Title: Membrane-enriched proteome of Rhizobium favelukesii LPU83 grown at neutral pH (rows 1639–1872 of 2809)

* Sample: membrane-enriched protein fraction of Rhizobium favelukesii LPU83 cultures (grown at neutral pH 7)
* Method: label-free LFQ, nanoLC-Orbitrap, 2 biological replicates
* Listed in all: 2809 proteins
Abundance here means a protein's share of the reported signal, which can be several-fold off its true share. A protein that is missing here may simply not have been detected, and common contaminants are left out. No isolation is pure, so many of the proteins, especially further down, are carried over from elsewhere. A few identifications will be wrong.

gene	protein name	share (ppm)
rlmN	Dual-specificity RNA methyltransferase RlmN	26
LPU83_4087	Glutathione S-transferase protein	26
LPU83_3531	HTH-type transcriptional regulator gltR	26
LPU83_pLPU83d_0030	Transcriptional regulator	26
LPU83_2016	Putative phage major head protein	26
LPU83_0715	Short-chain dehydrogenase/reductase SDR	26
rpmE	50S ribosomal protein L31	25
LPU83_1459	RDD domain-containing protein	25
lipB	Octanoyltransferase	25
LPU83_2328	Rhamnosyltransferase	25
LPU83_3709	FGGY-family pentulose kinase	25
LPU83_pLPU83c_0667	Transmembrane protein	25
LPU83_pLPU83d_1362	Putative two-component sensor histidine kinase/response regulator hybrid protein	25
LPU83_1431	3-oxoacyl-[acyl-carrier-protein] reductase	25
rirA	HTH-type transcriptional regulator nsrR	25
LPU83_0323	Oxidoreductase protein	25
hisZ	ATP phosphoribosyltransferase regulatory subunit	25
sfuB	Iron(III) ABC transporter, permease protein	25
LPU83_1822	Short-chain dehydrogenase/reductase SDR	25
omp3	Outer membrane lipoprotein omp10 Minor outer membrane protein omp10	24
LPU83_0722	Low affinity sodium-glucose cotransporter Sodium/glucose cotransporter 3	24
LPU83_pLPU83d_1842	Putative transcriptional regulator	24
enhC	Protein sel-1 homolog 1 Suppressor of lin-12-like protein 1	24
LPU83_pLPU83c_0378	Uncharacterized protein	24
LPU83_3647	CHAD domain-containing protein	24
LPU83_2263	HPt domain-containing protein	24
rlmH	Ribosomal RNA large subunit methyltransferase H	24
idnD	L-idonate 5-dehydrogenase	24
LPU83_0118	Putative transcriptional regulator protein	24
rbtD1	Ribitol 2-dehydrogenase	24
LPU83_4070	Putative thiamine pyrophosphokinase	24
LPU83_pLPU83b_0059	FMN-binding negative transcriptional regulator	24
hfq	RNA-binding protein Hfq	24
acd2	Acyl-CoA dehydrogenase	24
rpsU5	30S ribosomal protein S21	24
LPU83_1057	Putative conserved protein	24
LPU83_4011	Putative conserved protein	24
LPU83_0932	Uncharacterized protein	24
LPU83_pLPU83d_0131	ABC-type dipeptide/oligopeptide/nickel transport system, permease component	24
LPU83_2934	MaoC-like domain-containing protein	24
hemD	Uroporphyrinogen-III synthase	24
ansA	Uncharacterized protein	24
LPU83_pLPU83d_0121	Polysaccharide deacetylase	23
LPU83_2048	Glucose-methanol-choline oxidoreductase	23
xerC3	Tyrosine recombinase XerC	23
LPU83_1078	Putative diacylglycerol kinase catalytic region	23
gpmB3	Phosphoglycerate mutase	23
LPU83_3743	Binding-protein-dependent transport systems inner membrane component	23
LPU83_1012	Threonylcarbamoyl-AMP synthase	23
LPU83_pLPU83d_1748	Phage integrase family site-specific recombinase	23
LPU83_pLPU83d_1940	Response regulator containing a CheY-like receiver domain and an HTH DNA-binding domain	23
dgkA	Diacylglycerol kinase protein	23
LPU83_2261	ABC-type transport auxiliary lipoprotein component domain-containing protein	23
galE1	UDP-glucose 4-epimerase protein	23
LPU83_2828	HTH-type transcriptional regulator	23
LPU83_2282	GCN5-related N-acetyltransferase	23
LPU83_3395	Putative peroxiredoxin	23
LPU83_pLPU83c_0748	3-hydroxyisobutyrate dehydrogenase	23
LPU83_0204	Putative peptide ABC transporter permease	23
qor5	Quinone oxidoreductase protein	23
thiE1	Thiamine-phosphate pyrophosphorylase	23
LPU83_3376	Inosine/uridine-preferring nucleoside hydrolase domain-containing protein	22
LPU83_2668	NAD-dependent epimerase/dehydratase	22
LPU83_1476	Ubiquinol-cytochrome c reductase complex chaperone CBP3 homolog Basic FGF-repressed Zic-binding protein	22
moaE	Molybdopterin-converting factor subunit 2 Molybdopterin synthase subunit 2	22
LPU83_2783	Oxidoreductase domain protein	22
LPU83_3664	LacI family transcriptional regulator, repressor for deo operon, udp, cdd, tsx, nupC, and nupG	22
actR	Acid tolerance regulatory protein ActR	22
LPU83_pLPU83d_0289	ATPase component of uncharacterized ABC-type transporter	22
alkB	Alkylated DNA repair protein	22
LPU83_pLPU83a_0113	DNA-directed DNA polymerase	22
LPU83_0548	Prestalk A differentiation protein A	22
LPU83_2065	IclR family transcriptional regulator	22
LPU83_2924	Putative signaling protein PA1727	22
nuoH	NADH-quinone oxidoreductase subunit H	22
LPU83_3648	UPF0176 protein LPU83_3648	22
LPU83_0431	Putative conserved protein	22
LPU83_2614	DUF992 domain-containing protein	22
iolC	5-dehydro-2-deoxygluconokinase	22
LPU83_1890	Zn-dependent hydrolase	22
LPU83_4000	Putative cAMP-dependent kinase protein	22
dapA3	4-hydroxy-tetrahydrodipicolinate synthase	22
bioA1	Putative aminotransferase	22
nuoK	NADH-quinone oxidoreductase subunit K	21
LPU83_1469	Putative GMP synthase	21
LPU83_0867	Uncharacterized protein	21
LPU83_pLPU83d_0850	Transglycosylase	21
acd	Acyl-CoA dehydrogenase domain-containing protein	21
rbsK1	Putative ribokinase	21
LPU83_1305	PilZ domain-containing protein	21
LPU83_3278	Transcriptional regulatory protein yycF	21
exoZ	Acyltransferase 3	21
rnd	Ribonuclease D	21
LPU83_0920	Secreted protein	21
LPU83_1318	Putative HTH-type transcriptional regulator ybbH	21
LPU83_pLPU83d_1391	Methylase involved in ubiquinone/menaquinone biosynthesis	21
tex	Protein yhgF	21
aroA	3-phosphoshikimate 1-carboxyvinyltransferase	21
LPU83_pLPU83d_1440	Polysaccharide chain length determinant N-terminal domain-containing protein	21
LPU83_2730	Inner membrane metabolite transport protein yhjE	21
LPU83_3537	Cellulose synthesis regulatory protein	21
LPU83_3831	Putative conserved protein	21
LPU83_1353	Putative 21,6 kDa protein in ahcY-hvrB intergenic region ORF5	21
LPU83_3477	Putative MFS-type transporter CKO_02171	21
flgI	Flagellar P-ring protein	21
recO	DNA repair protein RecO	20
glnA7	Glutamine synthetase	20
LPU83_2439	Putative HTH-type transcriptional regulator yieP	20
LPU83_pLPU83b_0573	Type 11 methyltransferase	20
LPU83_0249	Uncharacterized protein	20
irr	Iron transcriptional regulator protein	20
LPU83_1225	Uncharacterized protein	20
fadA	Acetyl-CoA C-acetyltransferase	20
LPU83_pLPU83d_0016	Transcriptional regulator	20
LPU83_3643	N-acetyltransferase domain-containing protein	20
LPU83_0131	Putative ABC transporter, permease protein	20
LPU83_pLPU83d_1383	Flavin-dependent oxidoreductase, F420-dependent methylene-tetrahydromethanopterin reductase	20
ung	Uracil-DNA glycosylase	20
LPU83_3355	Putative RuBisCO transcriptional regulator	20
deoA	Thymidine phosphorylase	20
LPU83_pLPU83d_0111	Adenylate/guanylate cyclase	20
LPU83_3493	Myosin-11 Myosin heavy chain 11	20
LPU83_pLPU83c_0540	Transcriptional regulator NanR	19
hutU	Urocanate hydratase	19
fhs	Formate--tetrahydrofolate ligase	19
lpiA	Phosphatidylglycerol lysyltransferase C-terminal domain-containing protein	19
LPU83_0318	Putative LysR family transcriptional regulator	19
LPU83_3769	NADH:flavin oxidoreductase/NADH oxidase	19
mdh1	Iron-containing alcohol dehydrogenase	19
LPU83_pLPU83b_0056	ROK family protein	19
oppC	Transmembrane component of ABC transporter protein	19
LPU83_pLPU83d_1797	Transcriptional regulator/sugar kinase	19
nocR	Regulatory protein NocR	19
dppC3	ABC transporter	19
ssdH	Aldehyde dehydrogenase domain-containing protein	19
rpsP	30S ribosomal protein S16	19
ftsW	Cell division protein ftsW	19
LPU83_3616	Cytochrome c oxidase subunit IV bacterial aa3 type domain-containing protein	19
LPU83_3742	Putative ABC transporter permease protein	18
oxyR	Hydrogen peroxide-inducible genes activator Morphology and auto-aggregation control protein	18
LPU83_4068	Major facilitator superfamily MFS-1	18
ku	Non-homologous end joining protein Ku	18
cpo1	Non-heme chloroperoxidase	18
LPU83_pLPU83d_0755	Endopolygalacturonase	18
LPU83_3416	Cd2+/Zn2+-exporting ATPase	18
LPU83_3881	Putative conserved protein	18
ttuD	Hydroxypyruvate reductase	18
tldD	Protein tldD homolog	18
ald	Alanine dehydrogenase	18
pfp	Pyrophosphate--fructose 6-phosphate 1-phosphotransferase	18
folB	7,8-dihydroneopterin aldolase	18
LPU83_2702	DUF488 domain-containing protein	17
LPU83_4149	3-methylcrotonyl-CoA carboxylase alpha subunit	17
LPU83_3438	5-formyltetrahydrofolate cyclo-ligase	17
pyrC1	Dihydroorotase	17
gltX1	Glutamate--tRNA ligase	17
rhiR	Regulatory protein rhiR	17
LPU83_pLPU83d_1122	Hydrolase	17
LPU83_pLPU83d_1205	histidine kinase	17
grpB	UPF0157 protein	17
nuoN	NADH-quinone oxidoreductase subunit N	17
LPU83_pLPU83c_0459	Chromosome initiation inhibitor OriC replication inhibitor	17
LPU83_0858	Acetoacetyl-CoA synthetase	17
LPU83_pLPU83b_0276	Lipocalin-like domain-containing protein	17
LPU83_3562	Putative HTH-type transcriptional regulator lrhA	17
ampS	Putative aminopeptidase protein	17
ppnK	Inorganic polyphosphate/ATP-NAD kinase	17
LPU83_pLPU83d_1038	DUF3618 domain-containing protein	17
LPU83_pLPU83d_0122	Glycosyltransferase	17
LPU83_pLPU83c_0780	Uncharacterized protein	17
LPU83_pLPU83b_0229	Putative dioxygenase Mb3440	17
Mgll	Uncharacterized protein	17
luxR1	HTH-type transcriptional regulator malT ATP-dependent transcriptional activator malT	17
tetR3	Transcriptional regulator protein	17
LPU83_0007	Putative conserved protein	17
cheB1	Chemotaxis response regulator protein-glutamate methylesterase	17
gumB	Putative capsule polysaccharide export protein ORF4	17
LPU83_pLPU83d_1941	Signal transduction histidine kinase	17
LPU83_pLPU83d_0092	RNA binding protein	17
LPU83_pLPU83d_1191	Putative AraC family transcriptional regulator	17
dnaJ3	Chaperone protein dnaJ	16
rnpA	Ribonuclease P protein component	16
LPU83_pLPU83d_0277	Uncharacterized protein	16
rdgB	Non-canonical purine NTP pyrophosphatase	16
LPU83_3825	Uncharacterized protein	16
LPU83_0469	Putative O-sialoglycoprotein endopeptidase	16
rbsA3	Ribose import ATP-binding protein RbsA	16
LPU83_pLPU83d_1442	Membrane protein involved in the export of O-antigen and teichoic acid	16
LPU83_2296	Bicyclomycin resistance protein Sulfonamide resistance protein	16
fabI1	Enoyl-[acyl-carrier-protein] reductase	16
LPU83_pLPU83c_0101	Putative HTH-type transcriptional regulator ybhD	16
rimP	Ribosome maturation factor RimP	16
LPU83_0579	Putative prophage CPZ-55 integrase	16
LPU83_2203	Putative conserved protein	16
gstch1	Glutathione S-transferase protein	16
LPU83_2454	Transmembrane protein	16
exsB	7-cyano-7-deazaguanine synthase	16
LPU83_1639	Putative conserved protein	16
LPU83_1825	Putative transcriptional regulator	16
LPU83_0205	Putative peptide ABC transporter permease	16
LPU83_0740	UPF0262 protein LPU83_0740	16
LPU83_0565	Alcohol dehydrogenase GroES domain protein	16
cya	Adenylate/guanylate cyclase	16
LPU83_2976	Cation-efflux pump fieF	16
LPU83_pLPU83d_0103	Ketoreductase domain-containing protein	16
flhB	Flagellar biosynthetic protein flhB	16
gsiA5	Glutathione import ATP-binding protein GsiA	16
ssuD1	Alkanesulfonate monooxygenase	16
LPU83_1510	Uncharacterized protein	16
LPU83_1147	Uncharacterized protein	16
LPU83_0552	Alpha/beta hydrolase fold	16
LPU83_4095	Putative amino acid ABC transporter, substrate-binding protein	16
LPU83_pLPU83c_0701	Dimethylaniline monooxygenase (N-oxide forming)	16
ispZ	Probable intracellular septation protein A	16
LPU83_0207	Putative endopeptidase-related protein	15
LPU83_4153	Phospholipid/glycerol acyltransferase	15
LPU83_3906	Putative conserved protein	15
icmt2	Methyltransferase	15
kduI2	4-deoxy-L-threo-5-hexosulose-uronate ketol-isomerase	15
recF	DNA replication and repair protein RecF	15
LPU83_pLPU83d_0050	Transcriptional regulator	15
pyrF	Orotidine 5-phosphate decarboxylase	15
cobS1	Adenosylcobinamide-GDP ribazoletransferase	15
LPU83_pLPU83d_1430	Transcriptional regulator	15
hemH	Ferrochelatase	15
LPU83_0924	Secreted protein	15
glxD	Ferredoxin-dependent glutamate synthase	15
LPU83_0069	Putative transcriptional regulator protein	15
LPU83_3793	Aldo/keto reductase	15
ilvG	Thiamine pyrophosphate protein	15
LPU83_1071	UPF0301 protein LPU83_1071	15
hipO3	Hippurate hydrolase	15
LPU83_pLPU83d_1903	DNA-binding domain-containing protein, AraC-type	15
def1	Peptide deformylase	15